## Cecal metabolites of mice colonized with a five-member gut bacterial community compared with germ-free mice

Germ-free adult male Swiss Webster mice were either left germ-free or colonized with five human gut bacteria (Bacteroides thetaiotaomicron, Collinsella aerofaciens, Eubacterium rectale, Parabacteroides distasonis and Edwardsiella tarda) for four weeks on the same chow. Cecal contents were sampled at several sections per cecum and metabolites identified against a library of authentic standards, so the comparison shows which small molecules depend on the microbes.

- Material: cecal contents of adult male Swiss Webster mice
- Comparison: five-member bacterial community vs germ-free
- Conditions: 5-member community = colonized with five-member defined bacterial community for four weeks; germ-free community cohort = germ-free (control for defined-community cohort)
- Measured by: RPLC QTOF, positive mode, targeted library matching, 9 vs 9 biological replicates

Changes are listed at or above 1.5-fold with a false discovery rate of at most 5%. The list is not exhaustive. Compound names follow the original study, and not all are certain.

Of 109 compounds tested, 33 were higher and 32 lower in “5-member community” than in “germ-free community cohort”.

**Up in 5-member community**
Putrescine: 130x, 9/9 agree; N-Acetylputrescine: 62x, 9/9 agree; N-Acetylglutamic acid: 47x, 9/9 agree; Xanthurenic acid: 37x, 9/9 agree; Cadaverine: 25x, 9/9 agree; 4-Hydroxyphenylacetic acid: 23x, 9/9 agree; Uracil: 23x, 9/9 agree; Thymine: 21x, 9/9 agree; N-Acetylasparagine: 20x, 9/9 agree; 3-Methyladenine: 19x, 9/9 agree; 5-Aminopentanoic acid or Valine: 9.1x, 9/9 agree; Citrulline: 7.8x, 9/9 agree; Riboflavin: 5.8x, 9/9 agree; Nicotinic acid or Picolinic acid: 4.7x, 9/9 agree; Kynurenic acid: 4.4x, 9/9 agree; Deoxycarnitine: 4.3x, 9/9 agree.
Hydroxyphenyllactic acid: 3.7x, 9/9 agree; Urocanic acid: 3.5x, 9/9 agree; Pantothenic acid: 3.3x, 9/9 agree; Dihydrouracil: 3.2x, 9/9 agree; Agmatine: 3.1x, 9/9 agree; Adenine: 3x, 9/9 agree; Syringic acid: 2.7x, 9/9 agree; 5'-Methylthioadenosine: 2.5x, 9/9 agree; Taurine: 2.4x, 9/9 agree; p-Coumaric acid: 2.3x, 9/9 agree; Allantoin: 2.3x, 9/9 agree; Choline: 2x, 9/9 agree; Methionine: 1.9x, 9/9 agree; O-Acetylserine: 1.7x, 9/9 agree; Glutamic acid or N-Methyl-aspartic acid: 1.7x, 9/9 agree; Pyroglutamic acid: 1.7x, 9/9 agree.
N-Acetylmethionine: 1.6x, 9/9 agree.

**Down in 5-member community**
Maltotriose or Raffinose: 95x, 7/7 agree; 3-Hydroxypropionic acid: 18x, 9/9 agree; Asparagine: 17x, 9/9 agree; 1,6-Anhydroglucose: 14x, 9/9 agree; Hexose phosphate: 6x, 9/9 agree; 4-Guanidinobutanoic acid: 5.2x, 9/9 agree; Nicotinamide: 4.1x, 9/9 agree; Allo-isoleucine or Isoleucine: 3.3x, 9/9 agree; Guanosine: 3.2x, 9/9 agree; Glutamine: 3.1x, 9/9 agree; Gallic acid: 2.7x, 9/9 agree.
Disaccharide: 2.7x, 9/9 agree; Arginine: 2.6x, 9/9 agree; Uridine: 2.5x, 9/9 agree; 1-Aminocyclopropane-1-carboxylic acid: 2.2x, 9/9 agree; Lysine: 2.2x, 9/9 agree; Gluconolactone or Gulonic acid gamma-lactone: 2x, 9/9 agree; Propyl gallate: 2x, 9/9 agree; Serine: 2x, 9/9 agree; Galactitol or Mannitol: 2x, 9/9 agree; Histidine: 2x, 9/9 agree; Hexosamine: 2x, 9/9 agree.
Cytidine: 2x, 9/9 agree; N6,N6,N6-Trimethyllysine: 1.9x, 9/9 agree; Methylnicotinic acid: 1.9x, 9/9 agree; Pyridoxamine: 1.8x, 9/9 agree; Carnitine: 1.8x, 9/9 agree; Acetylcarnitine: 1.7x, 9/9 agree; Tryptophan: 1.6x, 8/9 agree; 5-Hydroxytryptophan: 1.6x, 9/9 agree; Rhamnose or Fucose: 1.5x, 9/9 agree; 1-Methyladenosine: 1.5x, 9/9 agree.

Putrescine, N-acetylputrescine and cadaverine, amines derived from bacterial decarboxylation of amino acids, are among the largest rises; agmatine also rises, as does the microbial tyrosine product 4-hydroxyphenylacetic acid. Dietary carbohydrates that germ-free mice leave undigested, such as maltotriose or raffinose and 1,6-anhydroglucose, fall sharply. Several amino acids, including asparagine, glutamine and arginine, also fall, consistent with bacterial consumption. Because several sections come from each cecum, samples from one mouse are not fully independent.